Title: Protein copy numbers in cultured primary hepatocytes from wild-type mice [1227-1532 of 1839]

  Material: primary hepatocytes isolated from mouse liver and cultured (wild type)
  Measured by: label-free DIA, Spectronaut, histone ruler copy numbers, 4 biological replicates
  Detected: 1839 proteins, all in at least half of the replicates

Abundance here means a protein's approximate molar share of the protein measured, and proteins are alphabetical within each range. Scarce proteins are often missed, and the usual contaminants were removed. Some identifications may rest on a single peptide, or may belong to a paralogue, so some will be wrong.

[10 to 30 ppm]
Mitochondrial potassium channel ATP-binding subunit (Abcb8); ATP-binding cassette sub-family C member 3 (Abcc3); ATP-binding cassette sub-family F member 3 (Abcf3); 1-acylglycerol-3-phosphate O-acyltransferase ABHD5 (Abhd5); Low molecular weight phosphotyrosine protein phosphatase (Acp1); AFG1-like ATPase (Afg1l); GDP-Man:Man(3)GlcNAc(2)-PP-Dol alpha-1,2-mannosyltransferase (Alg11); Alpha-1,3/1,6-mannosyltransferase ALG2 (Alg2); E3 ubiquitin-protein ligase AMFR (Amfr); Apolipoprotein C-III (Apoc3); Serine/threonine-protein kinase A-Raf (Araf); ADP-ribosylation factor GTPase-activating protein 1 (Arfgap1); Armadillo repeat-containing protein 10 (Armc10); Tether containing UBX domain for GLUT4 (Aspscr1); Zinc-alpha-2-glycoprotein (Azgp1); BRISC and BRCA1-A complex member 1 (Babam1); Bcl-2 homologous antagonist/killer (Bak1); Bystin (Bysl); Calcium/calmodulin-dependent protein kinase type 1 (Camk1); Calpain-1 catalytic subunit (Capn1); Histone-arginine methyltransferase CARM1 (Carm1); Caspase-3 (Casp3); Coiled-coil domain-containing protein 124 (Ccdc124); Translation initiation factor eIF2 assembly protein (Cdc123); Charged multivesicular body protein 1B1 (Chmp1b1/Chmp1b2); COX assembly mitochondrial protein 2 homolog (Cmc2); COMM domain-containing protein 1 (Commd1); Atypical kinase COQ8B, mitochondrial (Coq8b); Cullin-3 (Cul3).
Cytochrome P450 4B1 (Cyp4b1); Cysteine-rich and transmembrane domain-containing protein 1 (Cystm1); DCN1-like protein 1 (Dcun1d1); Probable ATP-dependent RNA helicase DDX47 (Ddx47); DENN domain-containing protein 1A (Dennd1a); DEAH (Asp-Glu-Ala-His) box polypeptide 37 (Dhx37); DnaJ homolog subfamily B member 9 (Dnajb9); DnaJ homolog subfamily C member 7 (Dnajc7); Thymidylate kinase (Dtymk); Probable RNA-binding protein EIF1AD (Eif1ad); Ribosomal RNA small subunit methyltransferase NEP1 (Emg1); ELKS/Rab6-interacting/CAST family member 1 (Erc1); ERBB receptor feedback inhibitor 1 (Errfi1); Extended synaptotagmin-1 (Esyt1); Extended synaptotagmin-2 (Esyt2); Exosome complex exonuclease RRP42 (Exosc7); Exosome complex component RRP45 (Exosc9); Tissue factor (F3); Bis(5'-adenosyl)-triphosphatase (Fhit); Fibronectin type-III domain-containing protein 3A (Fndc3a); Large ribosomal subunit protein mL64 (Gadd45gip1); Guanine nucleotide-binding protein subunit alpha-13 (Gna13); N-acetylglucosamine-6-sulfatase (Gns); Golgi phosphoprotein 3 (Golph3); GrpE protein homolog 2, mitochondrial (Grpel2); Glycogenin-1 (Gyg1); Host cell factor 1 (Hcfc1); HEAT repeat-containing protein 3 (Heatr3); Heterogeneous nuclear ribonucleoprotein L-like (Hnrnpll).
Heat shock 70 kDa protein 14 (Hspa14); Hsp70-binding protein 1 (Hspbp1); Protein jagunal homolog 1 (Jagn1); ER lumen protein-retaining receptor 1 (Kdelr1); ER lumen protein-retaining receptor 2 (Kdelr2); Lysine-specific histone demethylase 1A (Kdm1a); Kininogen-1 (Kng1); Ragulator complex protein LAMTOR5 (Lamtor5); La-related protein 4B (Larp4b); Low-density lipoprotein receptor (Ldlr); LETM1 domain-containing protein 1 (Letmd1); Galectin-related protein (Lgalsl); Lipoyl amidotransferase LIPT1, mitochondrial (Lipt1); Lipase maturation factor 2 (Lmf2); Cell growth-regulating nucleolar protein (Lyar); Dual specificity mitogen-activated protein kinase kinase 3 (Map2k3); Mitofusin-1 (Mfn1); Major intrinsically disordered Notch2-binding receptor 1 (Minar1); Large ribosomal subunit protein bL28m (Mrpl28); NADH-ubiquinone oxidoreductase chain 2 (mt-Nd2); ATP synthase F(0) complex subunit a (Mtatp6); Translation initiation factor IF-2, mitochondrial (Mtif2); Poly(A) RNA polymerase, mitochondrial (Mtpap); Unconventional myosin-Ie (Myo1e); N-alpha-acetyltransferase 30 (Naa30); RNA cytidine acetyltransferase (Nat10); N-acetyltransferase family 8 member 7 (Nat8f7/Nat8f3); Nuclear cap-binding protein subunit 1 (Ncbp1); Nuclear cap-binding protein subunit 2 (Ncbp2).
Nck-associated protein 1 (Nckap1); Ninjurin-1 (Ninj1); NLR family member X1 (Nlrx1); Glycylpeptide N-tetradecanoyltransferase 2 (Nmt2); NudC domain-containing protein 1 (Nudcd1); U8 snoRNA-decapping enzyme (Nudt16); Nuclear pore complex protein Nup153 (Nup153); Deubiquitinase OTUD6B (Otud6b); p21-activated protein kinase-interacting protein 1 (Pak1ip1); Peroxisome assembly protein 26 (Pex26); ATP-dependent 6-phosphofructokinase, muscle type (Pfkm); Pirin (Pir); Phosphatidylserine decarboxylase proenzyme, mitochondrial (Pisd); Bifunctional polynucleotide phosphatase/kinase (Pnkp); Calcium-independent phospholipase A2-gamma (Pnpla8); Serine/threonine-protein phosphatase 5 (Ppp5c); Lysosomal Pro-X carboxypeptidase (Prcp); Protein arginine N-methyltransferase 5 (Prmt5); Pre-mRNA-processing factor 6 (Prpf6); Exopolyphosphatase PRUNE1 (Prune1); PC4 and SFRS1-interacting protein (Psip1); Proteasome assembly chaperone 3 (Psmg3); Tyrosine-protein phosphatase non-receptor type 1 (Ptpn1); Pumilio homolog 3 (Pum3); Ras-related protein Rab-24 (Rab24); Retinol dehydrogenase 13 (Rdh13); Rho-related GTP-binding protein RhoC (Rhoc); Rhophilin-2 (Rhpn2); Ribosomal oxygenase 2 (Riox2).
Ribosomal RNA processing protein 1 homolog A (Rrp1); RWD domain-containing protein 1 (Rwdd1); SAYSvFN domain-containing protein 1 (Saysd1); Protein SCO1 homolog, mitochondrial (Sco1); Nucleoporin SEH1 (Seh1l); SERPINE1 mRNA-binding protein 1 (Serbp1); Solute carrier family 12 member 7 (Slc12a7); Solute carrier family 25 member 32 (Slc25a32); Solute carrier family 25 member 44 (Slc25a44); Zinc transporter 7 (Slc30a7); Sodium- and chloride-dependent GABA transporter 2 (Slc6a13); Small integral membrane protein 4 (Smim4); Protein-lysine N-trimethyltransferase SMYD5 (Smyd5); C-Jun-amino-terminal kinase-interacting protein 4 (Spag9); Proto-oncogene tyrosine-protein kinase Src (Src); RNA polymerase II subunit A C-terminal domain phosphatase SSU72 (Ssu72); Signal transducing adapter molecule 1 (Stam); Synaptogyrin-2 (Syngr2); Threonine--tRNA ligase, mitochondrial (Tars2); Transducin beta-like protein 3 (Tbl3); Trans-Golgi network integral membrane protein 1 (Tgoln1); tRNA (guanine(6)-N(2))-methyltransferase THUMP3 (Thumpd3); Mitochondrial import inner membrane translocase subunit Tim22 (Timm22); Transmembrane protein 106B (Tmem106b); Complex I assembly factor TMEM126B, mitochondrial (Tmem126b); Transmembrane protein 70, mitochondrial (Tmem70); Transmembrane protease serine 11E (Tmprss11e); EKC/KEOPS complex subunit Tp53rk (Tp53rk); Telomerase RNA component interacting RNase (Trir).
Pre-rRNA-processing protein TSR1 homolog (Tsr1); Tetratricopeptide repeat protein 1 (Ttc1); Tubulin--tyrosine ligase-like protein 12 (Ttll12); Vesicle transport protein USE1 (Use1); Vesicle-associated membrane protein 7 (Vamp7); Prefoldin subunit 3 (Vbp1); Vacuole membrane protein 1 (Vmp1); Vacuolar protein sorting-associated protein VTA1 homolog (Vta1); Exportin-T (Xpot); X-ray repair cross-complementing protein 5 (Xrcc5); Protein YIPF3 (Yipf3); Zinc finger CCCH-type antiviral protein 1 (Zc3hav1); Zinc finger protein-like 1 (Zfpl1).

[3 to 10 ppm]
L-aminoadipate-semialdehyde dehydrogenase-phosphopantetheinyl transferase (Aasdhppt); (Lyso)-N-acylphosphatidylethanolamine lipase (Abhd4); Actin-binding LIM protein 1 (Ablim1); Acetyl-CoA carboxylase 2 (Acacb); Long-chain-fatty-acid--CoA ligase 6 (Acsl6); tRNA-specific adenosine deaminase 2 (Adat2); Uncharacterized aarF domain-containing protein kinase 5 (Adck5); Dol-P-Glc:Glc(2)Man(9)GlcNAc(2)-PP-Dol alpha-1,2-glucosyltransferase (Alg10b); UDP-N-acetylglucosamine transferase subunit ALG14 (Alg14); Dol-P-Man:Man(5)GlcNAc(2)-PP-Dol alpha-1,3-mannosyltransferase (Alg3); AMP deaminase 3 (Ampd3); Aquaporin-9 (Aqp9); Beta-1,4-galactosyltransferase 1 (B4galt1); BAG family molecular chaperone regulator 2 (Bag2); Golgi-resident adenosine 3',5'-bisphosphate 3'-phosphatase (Bpnt2); Glycoprotein-N-acetylgalactosamine 3-beta-galactosyltransferase 1 (C1galt1).
Carnosine N-methyltransferase (Carnmt1); CD151 antigen (Cd151); Parafibromin (Cdc73); Threonylcarbamoyladenosine tRNA methylthiotransferase (Cdkal1); CCAAT/enhancer-binding protein zeta (Cebpz); Calcium homeostasis endoplasmic reticulum protein (Cherp); Cholinephosphotransferase 1 (Chpt1); Cytosolic iron-sulfur assembly component 2A (Ciao2a); Calmin (Clmn); Collagen alpha-1(VI) chain (Col6a1); Coenzyme Q-binding protein COQ10 homolog B, mitochondrial (Coq10b); Cullin-4B (Cul4b); Cullin-5 (Cul5); DEAD (Asp-Glu-Ala-Asp) box polypeptide 23 (Ddx23); Probable ATP-dependent RNA helicase DDX56 (Ddx56); ATP synthase subunit s, mitochondrial (Dmac2l).
DnaJ homolog subfamily B member 2 (Dnajb2); Diphthine methyl ester synthase (Dph5); Ribonuclease 3 (Drosha); D-aminoacyl-tRNA deacylase 1 (Dtd1); Interferon-induced, double-stranded RNA-activated protein kinase (Eif2ak2); Elongator complex protein 1 (Elp1); Endoplasmic reticulum metallopeptidase 1 (Ermp1); Epithelial splicing regulatory protein 2 (Esrp2); Protein eva-1 homolog A (Eva1a); FAS-associated factor 1 (Faf1); Protein FMC1 homolog (Fmc1); Protein farnesyltransferase/geranylgeranyltransferase type-1 subunit alpha (Fnta); Ferric-chelate reductase 1 (FRRS1); N-acetylgalactosamine kinase (Galk2); Guanine nucleotide-binding protein G(q) subunit alpha (Gnaq); Golgi integral membrane protein 4 (Golim4).
GPI-anchor transamidase component GPAA1 (Gpaa1); Glycerol-3-phosphate acyltransferase 3 (Gpat3); Growth factor receptor-bound protein 10 (Grb10); Glutamate-rich WD repeat-containing protein 1 (Grwd1); HBS1-like protein (Hbs1l); Histone deacetylase 2 (Hdac2); HEAT repeat-containing 1 (Heatr1); Protein Hikeshi (Hikeshi); High mobility group protein HMGI-C (Hmga2); Heat shock 70 kDa protein 13 (Hspa13); NF-kappa-B essential modulator (Ikbkg); Integrin-linked kinase-associated serine/threonine phosphatase 2C (Ilkap); Mitochondrial inner membrane protease subunit 2 (Immp2l); U3 small nucleolar ribonucleoprotein protein IMP4 (Imp4); Inosine-5'-monophosphate dehydrogenase 1 (Impdh1); Low density lipoprotein receptor adapter protein 1 (Ldlrap1).
VIP36-like protein (Lman2l); Large subunit GTPase 1 homolog (Lsg1); Methyl-CpG-binding protein 2 (Mecp2); Methionine aminopeptidase 1D, mitochondrial (Metap1d); Mitoguardin 2 (Miga2); Carbohydrate-responsive element-binding protein (Mlxipl); RNA-binding protein Musashi homolog 2 (Msi2); Myotubularin (Mtm1); Mitochondrial transcription rescue factor 1 (Mtres1); Murinoglobulin-2 (Mug2); NADH dehydrogenase (ubiquinone) complex I, assembly factor 6 (Ndufaf6); Protein arginine methyltransferase NDUFAF7, mitochondrial (Ndufaf7); Nestin (Nes); Merlin (Nf2); Nuclear factor 1 C-type (Nfic); Nuclear factor NF-kappa-B p100 subunit (Nfkb2).
Nucleolar complex protein 2 homolog (Noc2l); Nucleolar protein 11 (Nol11); Nucleolar protein 14 (Nop14); Cytosolic purine 5'-nucleotidase (Nt5c2); Nucleoporin 205 (Nup205); Poly [ADP-ribose] polymerase 1 (Parp1); Protein RRP5 homolog (Pdcd11); Protein PET117 homolog, mitochondrial (Pet117); Phosphatidylinositol 4-kinase type 2-alpha (Pi4k2a); Protein O-glucosyltransferase 1 (Poglut1); Suppressor of SWI4 1 homolog (Ppan); Protein phosphatase 3 catalytic subunit alpha (Ppp3ca); U4/U6 small nuclear ribonucleoprotein Prp31 (Prpf31); Phosphoribosyl pyrophosphate synthase-associated protein 2 (Prpsap2); Proteasome assembly chaperone 2 (Psmg2); Paxillin (Pxn).
Queuine tRNA-ribosyltransferase catalytic subunit 1 (Qtrt1); Prenylated Rab acceptor protein 1 (Rabac1); Geranylgeranyl transferase type-2 subunit beta (Rabggtb); RNA-binding protein 42 (Rbm42); RNA 3'-terminal phosphate cyclase-like protein (Rcl1); Receptor expression-enhancing protein 5 (Reep5); Transcription factor p65 (Rela); E3 ubiquitin ligase Rnf121 (Rnf121); Large ribosomal subunit protein eL37 (Rpl37); RRP12-like protein (Rrp12); Probable ribosome biogenesis protein RLP24 (Rsl24d1); Reticulon-4 (Rtn4); SCY1-like protein 2 (Scyl2); Protein SDA1 homolog (Sdad1); Succinate dehydrogenase assembly factor 2, mitochondrial (Sdhaf2); Succinate dehydrogenase assembly factor 4, mitochondrial (Sdhaf4).
Kidney mitochondrial carrier protein 1 (Slc25a30); Solute carrier family 25 member 33 (Slc25a33); Solute carrier family 35 member B1 (Slc35b1); Sphingomyelin phosphodiesterase 2 (Smpd2); Sphingomyelin phosphodiesterase 4 (Smpd4); Sphingosine kinase 2 (Sphk2); Metalloreductase STEAP3 (Steap3); Syntaxin-18 (Stx18); TBC1 domain family member 8B (Tbc1d8b); Testis-expressed protein 2 (Tex2); Dimethyladenosine transferase 1, mitochondrial (Tfb1m); Fructose-2,6-bisphosphatase TIGAR (Tigar); Tubulointerstitial nephritis antigen-like (Tinagl1); TLC domain-containing protein 4 (Tlcd4); Transmembrane protein 186 (Tmem186); Torsin-1B (Tor1b).
Trafficking protein particle complex subunit 6B (Trappc6b); E3 ubiquitin-protein ligase TRIM47 (Trim47); tRNA (guanine(37)-N(1))-methyltransferase (Trmt5); Tetraspanin-4 (Tspan4); Tetraspanin-9 (Tspan9); Tubulin beta-2B chain (Tubb2b); S-adenosyl-L-methionine-dependent tRNA 4-demethylwyosine synthase TYW1 (Tyw1); Ubiquitin-conjugating enzyme E2 E1 (Ube2e1/Ube2e3/Ube2e2); Ubiquitin conjugation factor E4 A (Ube4a); E3 ubiquitin-protein ligase UBR4 (Ubr4); Ubiquinol-cytochrome c reductase complex assembly factor 1 (Uqcc1); Vacuolar protein sorting-associated protein 26C (Vps26c); WD repeat-containing protein 18 (Wdr18); WD repeat-containing protein 3 (Wdr3); WD repeat domain 36 (Wdr36); Integrator complex assembly factor WDR73 (Wdr73).
Protein YIF1A (Yif1a); Protein YIF1B (Yif1b); Protein yippee-like 5 (Ypel5); Outer kinetochore KNL1 complex subunit ZWINT (Zwint).